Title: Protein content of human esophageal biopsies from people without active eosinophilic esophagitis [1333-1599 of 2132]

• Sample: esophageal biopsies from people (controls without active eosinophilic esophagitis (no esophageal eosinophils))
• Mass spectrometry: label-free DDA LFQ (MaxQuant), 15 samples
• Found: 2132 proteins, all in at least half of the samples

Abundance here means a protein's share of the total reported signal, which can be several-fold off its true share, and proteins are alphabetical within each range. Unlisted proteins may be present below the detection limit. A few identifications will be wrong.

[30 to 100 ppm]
Gene,Accession,Description
ACAA2,P42765,"3-ketoacyl-CoA thiolase, mitochondrial"
ACIN1,Q9UKV3,Apoptotic chromatin condensation inducer in the nucleus
ACOX3,O15254,Peroxisomal acyl-coenzyme A oxidase 3
ACP1,P24666,Low molecular weight phosphotyrosine protein phosphatase
ACTL6A,O96019,Actin-like protein 6A
ADAM10,O14672,Disintegrin and metalloproteinase domain-containing protein 10
ADD1,P35611,Alpha-adducin
ADH1B,P00325,All-trans-retinol dehydrogenase [NAD(+)] ADH1B
AHSA1,O95433,Activator of 90 kDa heat shock protein ATPase homolog 1
AIMP2,Q13155,Aminoacyl tRNA synthase complex-interacting multifunctional protein 2
AKR1C3,P42330,Aldo-keto reductase family 1 member C3
ANK3,Q12955,Ankyrin-3
AP1G1,O43747,AP-1 complex subunit gamma-1
APMAP,Q9HDC9,Adipocyte plasma membrane-associated protein
ATXN2L,Q8WWM7,Ataxin-2-like protein
BACC1,Q8IXM2,BPTF-associated chromatin complex component 1
BCLAF1,Q9NYF8,Bcl-2-associated transcription factor 1
C11orf54,Q9H0W9,Ester hydrolase C11orf54
C4BPA,P04003,C4b-binding protein alpha chain
CAPNS2,Q96L46,Calpain small subunit 2
CARM1,Q86X55,Histone-arginine methyltransferase CARM1
CBX1,P83916,Chromobox protein homolog 1
CCDC124,Q96CT7,Coiled-coil domain-containing protein 124
CCS,O14618,Copper chaperone for superoxide dismutase
CD2AP,Q9Y5K6,CD2-associated protein
CHCHD2/CHCHD2P9,Q9Y6H1,Coiled-coil-helix-coiled-coil-helix domain-containing protein 2
CHMP3,Q9Y3E7,Charged multivesicular body protein 3
CISD1,Q9NZ45,CDGSH iron-sulfur domain-containing protein 1
CLUH,O75153,Clustered mitochondria protein homolog
COPS4,Q9BT78,COP9 signalosome complex subunit 4
COPZ1,P61923,Coatomer subunit zeta-1
COX17,Q14061,Cytochrome c oxidase copper chaperone
CRKL,P46109,Crk-like protein
CSNK2B,P67870,Casein kinase II subunit beta
DDB1,Q16531,DNA damage-binding protein 1
DDI2,Q5TDH0,Protein DDI1 homolog 2
DDX1,Q92499,ATP-dependent RNA helicase DDX1
DGKA,P23743,Diacylglycerol kinase alpha
DMKN,Q6E0U4,Dermokine
DNAJA1,P31689,DnaJ homolog subfamily A member 1
DNAJC7,Q99615,DnaJ homolog subfamily C member 7
DNPEP,Q9ULA0,Aspartyl aminopeptidase
DUSP3,P51452,Dual specificity protein phosphatase 3
DYNC1LI2,O43237,Cytoplasmic dynein 1 light intermediate chain 2
EIF2A,Q9BY44,Eukaryotic translation initiation factor 2A
EIF3L,A5A6M4,Eukaryotic translation initiation factor 3 subunit L
EIF4E,P06730,Eukaryotic translation initiation factor 4E
EPB41,P11171,Protein 4.1
EPB41L2,O43491,Band 4.1-like protein 2
EPHX2,P34913,Bifunctional epoxide hydrolase 2
ERLIN2,O94905,Erlin-2
ESYT1,Q9BSJ8,Extended synaptotagmin-1
FLII,Q13045,Protein flightless-1 homolog
FN1,P02751,Fibronectin
FN3KRP,Q9HA64,Ketosamine-3-kinase
GALK1,P51570,Galactokinase
GCLC,P48506,Glutamate--cysteine ligase catalytic subunit
GCN1,Q92616,Stalled ribosome sensor GCN1
GLG1,Q92896,Golgi apparatus protein 1
GMPS,P49915,GMP synthase [glutamine-hydrolyzing]
GORASP2,Q9H8Y8,Golgi reassembly-stacking protein 2
Grb2,P62994,Growth factor receptor-bound protein 2
H2AX,P16104,Histone H2AX
H3-3a,P84244,Histone H3.3
HAGH,Q16775,"Hydroxyacylglutathione hydrolase, mitochondrial"
HARS1,P12081,"Histidine--tRNA ligase, cytoplasmic"
HOOK1,Q9UJC3,Protein Hook homolog 1
HPGD,P15428,15-hydroxyprostaglandin dehydrogenase [NAD(+)]
HSP90AB2P,Q58FF8,Putative heat shock protein HSP 90-beta 2
HSPA4L,O95757,Heat shock 70 kDa protein 4L
HUWE1,Q7Z6Z7,E3 ubiquitin-protein ligase HUWE1
IDH3A,P50213,"Isocitrate dehydrogenase [NAD] subunit alpha, mitochondrial"
IGLV1-47,P01700,Immunoglobulin lambda variable 1-47
IMPA1,P29218,Inositol monophosphatase 1
ITGB1,P05556,Integrin beta-1
ITGB2,P05107,Integrin beta-2
ITIH4,Q14624,Inter-alpha-trypsin inhibitor heavy chain H4
KRT80,Q6KB66,"Keratin, type II cytoskeletal 80"
KTN1,Q86UP2,Kinectin
LARS1,Q9P2J5,"Leucine--tRNA ligase, cytoplasmic"
LETM1,O95202,Mitochondrial proton/calcium exchanger protein
LMAN2,Q12907,Vesicular integral-membrane protein VIP36
LRBA,P50851,Lipopolysaccharide-responsive and beige-like anchor protein
LYPLA1,O75608,Acyl-protein thioesterase 1
MARS1,P56192,"Methionine--tRNA ligase, cytoplasmic"
MCCC1,Q96RQ3,"Methylcrotonoyl-CoA carboxylase subunit alpha, mitochondrial"
ME1,P48163,NADP-dependent malic enzyme
MEAK7,Q6P9B6,MTOR-associated protein MEAK7
MINK1,Q8N4C8,Misshapen-like kinase 1
MRPL11,Q9Y3B7,Large ribosomal subunit protein uL11m
MRRF,Q96E11,"Ribosome-recycling factor, mitochondrial"
MT-ATP8,P03928,ATP synthase F(0) complex subunit 8
MYO6,Q9UM54,Unconventional myosin-VI
MYOF,Q9NZM1,Myoferlin
NAA10,P41227,N-alpha-acetyltransferase 10
NAP1L1,P55209,Nucleosome assembly protein 1-like 1
NDUFA13,Q9P0J0,NADH dehydrogenase [ubiquinone] 1 alpha subcomplex subunit 13
NDUFB6,O95139,NADH dehydrogenase [ubiquinone] 1 beta subcomplex subunit 6
NDUFB9,Q9Y6M9,NADH dehydrogenase [ubiquinone] 1 beta subcomplex subunit 9
NDUFS2,O75306,"NADH dehydrogenase [ubiquinone] iron-sulfur protein 2, mitochondrial"
NDUFS5,O43920,NADH dehydrogenase [ubiquinone] iron-sulfur protein 5
NDUFS8,O00217,"NADH dehydrogenase [ubiquinone] iron-sulfur protein 8, mitochondrial"
NECTIN1,Q15223,Nectin-1
NEK9,Q8TD19,Serine/threonine-protein kinase Nek9
NHSL3,Q9P206,NHS-like protein 3
NIPSNAP1,Q9BPW8,Protein NipSnap homolog 1
NIPSNAP3A,Q9UFN0,Protein NipSnap homolog 3A
NOP58,Q9Y2X3,Nucleolar protein 58
NQO2,P16083,Ribosyldihydronicotinamide dehydrogenase [quinone]
NT5C2,P49902,Cytosolic purine 5'-nucleotidase
NUCB1,Q02818,Nucleobindin-1
NUDCD2,Q8WVJ2,NudC domain-containing protein 2
NUP62,P37198,Nuclear pore glycoprotein p62
NUP93,Q8N1F7,Nuclear pore complex protein Nup93
OAS3,Q9Y6K5,2'-5'-oligoadenylate synthase 3
OAT,P04181,"Ornithine aminotransferase, mitochondrial"
OPLAH,O14841,5-oxoprolinase
ORM2,P19652,Alpha-1-acid glycoprotein 2
PDCD10,Q9BUL8,Programmed cell death protein 10
PFDN6,O15212,Prefoldin subunit 6
PGRMC2,O15173,Membrane-associated progesterone receptor component 2
PHF5A,Q7RTV0,PHD finger-like domain-containing protein 5A
PIN1,Q13526,Peptidyl-prolyl cis-trans isomerase NIMA-interacting 1
PLCB3,Q01970,"1-phosphatidylinositol 4,5-bisphosphate phosphodiesterase beta-3"
PLXNB2,O15031,Plexin-B2
POR,P16435,NADPH--cytochrome P450 reductase
PPM1G,O15355,Protein phosphatase 1G
PPP1R7,Q15435,Protein phosphatase 1 regulatory subunit 7
PPP5C,P53041,Serine/threonine-protein phosphatase 5
PRKAR1A,P10644,cAMP-dependent protein kinase type I-alpha regulatory subunit
PSMD13,Q9UNM6,26S proteasome non-ATPase regulatory subunit 13
PSMD14,O00487,26S proteasome non-ATPase regulatory subunit 14
PTGS1,P23219,Prostaglandin G/H synthase 1
PTK6,Q13882,Protein-tyrosine kinase 6
PURB,Q96QR8,Transcriptional regulator protein Pur-beta
QSOX1,O00391,Sulfhydryl oxidase 1
RAB21,Q9UL25,Ras-related protein Rab-21
RAB2A,P61019,Ras-related protein Rab-2A
RAD50,Q92878,DNA repair protein RAD50
RANGAP1,P46060,Ran GTPase-activating protein 1
RBM4/RBM4B,Q9BWF3,RNA-binding protein 4
RNPS1,Q15287,RNA-binding protein with serine-rich domain 1
RPA1,P27694,Replication protein A 70 kDa DNA-binding subunit
RPN2,P04844,Dolichyl-diphosphooligosaccharide--protein glycosyltransferase subunit 2
RUFY1,Q96T51,RUN and FYVE domain-containing protein 1
SBDS,Q9Y3A5,Ribosome maturation protein SBDS
SCFD1,Q8WVM8,Sec1 family domain-containing protein 1
SCRIB,Q14160,Protein scribble homolog
SELENOH,Q8IZQ5,Selenoprotein H
SF3B3,Q15393,Splicing factor 3B subunit 3
SH3BP1/BARGIN,Q9Y3L3,SH3 domain-binding protein 1
SLC25A1,P53007,"Tricarboxylate transport protein, mitochondrial"
SLC2A1,P11166,"Solute carrier family 2, facilitated glucose transporter member 1"
SLTM,Q9NWH9,SAFB-like transcription modulator
SMC3,Q9UQE7,Structural maintenance of chromosomes protein 3
SNW1,Q13573,SNW domain-containing protein 1
SNX5,Q9Y5X3,Sorting nexin-5
SPTLC1,O15269,Serine palmitoyltransferase 1
SRSF4,Q08170,Serine/arginine-rich splicing factor 4
Srsf5,Q09167,Serine/arginine-rich splicing factor 5
STARD10,Q9Y365,START domain-containing protein 10
STAT3,P40763,Signal transducer and activator of transcription 3
STIM1,Q13586,Stromal interaction molecule 1
STOM,P27105,Stomatin
STUB1,Q9UNE7,E3 ubiquitin-protein ligase CHIP
SYK,P43405,Tyrosine-protein kinase SYK
TACC2,O95359,Transforming acidic coiled-coil-containing protein 2
TCOF1,Q13428,Treacle protein
TIMM8A,O60220,Mitochondrial import inner membrane translocase subunit Tim8 A
TOM1L2,Q6ZVM7,TOM1-like protein 2
TOR1AIP1,Q5JTV8,Torsin-1A-interacting protein 1
TPR,P12270,Nucleoprotein TPR
TPRG1,Q6ZUI0,Tumor protein p63-regulated gene 1 protein
TRAP1,Q12931,"Heat shock protein 75 kDa, mitochondrial"
UBXN1,Q04323,UBX domain-containing protein 1
UCHL3,P15374,Ubiquitin carboxyl-terminal hydrolase isozyme L3
UFL1,O94874,E3 UFM1-protein ligase 1
UGT1A7/UGT1A9/UGT1A8/…,Q9HAW7,UDP-glucuronosyltransferase 1A7
UPF1,Q92900,Regulator of nonsense transcripts 1
VPS26A,O75436,Vacuolar protein sorting-associated protein 26A
ZC3H4,Q9UPT8,Zinc finger CCCH domain-containing protein 4
ZC3HAV1,Q7Z2W4,Zinc finger CCCH-type antiviral protein 1
ZNF706,Q9Y5V0,Zinc finger protein 706

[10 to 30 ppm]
Gene,Protein id,Description
ACP3,P15309,Prostatic acid phosphatase
ACSL1,P33121,Long-chain-fatty-acid--CoA ligase 1
ADAR,P55265,Double-stranded RNA-specific adenosine deaminase
AGA,P20933,N(4)-(beta-N-acetylglucosaminyl)-L-asparaginase
AIFM1,O95831,"Apoptosis-inducing factor 1, mitochondrial"
ALDH16A1,Q8IZ83,Aldehyde dehydrogenase family 16 member A1
ANXA6,P08133,Annexin A6
AP2M1,Q96CW1,AP-2 complex subunit mu
AP3B1,O00203,AP-3 complex subunit beta-1
APOE,P02649,Apolipoprotein E
ARF6,P62330,ADP-ribosylation factor 6
ARFGAP2,Q8N6H7,ADP-ribosylation factor GTPase-activating protein 2
ATP6V1H,Q9UI12,V-type proton ATPase subunit H
BCAT2,O15382,"Branched-chain-amino-acid aminotransferase, mitochondrial"
BCKDHA,A5A6H9,"2-oxoisovalerate dehydrogenase subunit alpha, mitochondrial"
BUB3,O43684,Mitotic checkpoint protein BUB3
CC2D1A,Q6P1N0,Coiled-coil and C2 domain-containing protein 1A
CCDC47,Q96A33,PAT complex subunit CCDC47
CHD4,Q14839,Chromodomain-helicase-DNA-binding protein 4
CHMP5,Q9NZZ3,Charged multivesicular body protein 5
COL6A3,P12111,Collagen alpha-3(VI) chain
COPS8,Q99627,COP9 signalosome complex subunit 8
CTSG,P08311,Cathepsin G
CYB5R1,Q9UHQ9,NADH-cytochrome b5 reductase 1
DCTN3,O75935,Dynactin subunit 3
DDAH2,O95865,Putative hydrolase DDAH2
DDRGK1,Q96HY6,DDRGK domain-containing protein 1
DDX19A/DDX19B,Q9NUU7,ATP-dependent RNA helicase DDX19A
DIP2B,Q9P265,Disco-interacting protein 2 homolog B
DSG2,Q14126,Desmoglein-2
EHD3,Q9NZN3,EH domain-containing protein 3
EIF3F,A5A6I3,Eukaryotic translation initiation factor 3 subunit F
ENDOD1,O94919,Endonuclease domain-containing 1 protein
EPN3,Q9H201,Epsin-3
EXOC4,Q96A65,Exocyst complex component 4
FAHD1,Q6P587,"Oxaloacetate tautomerase FAHD1, mitochondrial"
GPC1,P35052,Glypican-1
GSTZ1,O43708,Maleylacetoacetate isomerase
IARS1,P41252,"Isoleucine--tRNA ligase, cytoplasmic"
IST1,P53990,IST1 homolog
ITGA6,P23229,Integrin alpha-6
LRG1,P02750,Leucine-rich alpha-2-glycoprotein
LYPLA2,O95372,Acyl-protein thioesterase 2
MCM4,P33991,DNA replication licensing factor MCM4
MYG1,Q9HB07,MYG1 exonuclease
MYO18A,Q92614,Unconventional myosin-XVIIIa
NAA15,Q9BXJ9,"N-alpha-acetyltransferase 15, NatA auxiliary subunit"
NDUFS7,O75251,"NADH dehydrogenase [ubiquinone] iron-sulfur protein 7, mitochondrial"
NELFE,P18615,Negative elongation factor E
NMT1,P30419,Glycylpeptide N-tetradecanoyltransferase 1
OXSR1,O95747,Serine/threonine-protein kinase OSR1
PAPSS1,O43252,Bifunctional 3'-phosphoadenosine 5'-phosphosulfate synthase 1
PARD3,Q8TEW0,Partitioning defective 3 homolog
PLCD1,P51178,"1-phosphatidylinositol 4,5-bisphosphate phosphodiesterase delta-1"
POLR2E,P19388,"DNA-directed RNA polymerases I, II, and III subunit RPABC1"
PPCS,Q9HAB8,Phosphopantothenate--cysteine ligase
PPP6C,O00743,Serine/threonine-protein phosphatase 6 catalytic subunit
PRKACA/PRKACB,P17612,cAMP-dependent protein kinase catalytic subunit alpha
PRKRA,O75569,Interferon-inducible double-stranded RNA-dependent protein kinase activator A
PSMB5,P28074,Proteasome subunit beta type-5
PSMD12,O00232,26S proteasome non-ATPase regulatory subunit 12
RAB3D,O95716,Ras-related protein Rab-3D
RBM39,Q14498,RNA-binding protein 39
RCC1,P18754,Regulator of chromosome condensation
RPA2,P15927,Replication protein A 32 kDa subunit
RPE,Q96AT9,Ribulose-phosphate 3-epimerase
RTN4,Q9NQC3,Reticulon-4
SAE1,Q9UBE0,SUMO-activating enzyme subunit 1
SCRN1,Q12765,Secernin-1
SDR16C5,Q8N3Y7,Epidermal retinol dehydrogenase 2
SERPINH1,P50454,Serpin H1
SNAP29,O95721,Synaptosomal-associated protein 29
snrpc,Q8JGS0,U1 small nuclear ribonucleoprotein C
SRRT,Q9BXP5,Serrate RNA effector molecule homolog
SRSF9,Q13242,Serine/arginine-rich splicing factor 9
ST14,Q9Y5Y6,Suppressor of tumorigenicity 14 protein
STRN,O43815,Striatin
STXBP2,Q15833,Syntaxin-binding protein 2
SVIL,O95425,Supervillin
TOP1,Q7YR26,DNA topoisomerase 1
TPP2,P29144,Tripeptidyl-peptidase 2
TRIR,Q9BQ61,Telomerase RNA component interacting RNase
UBA2,Q9UBT2,SUMO-activating enzyme subunit 2
USP7,Q93009,Ubiquitin carboxyl-terminal hydrolase 7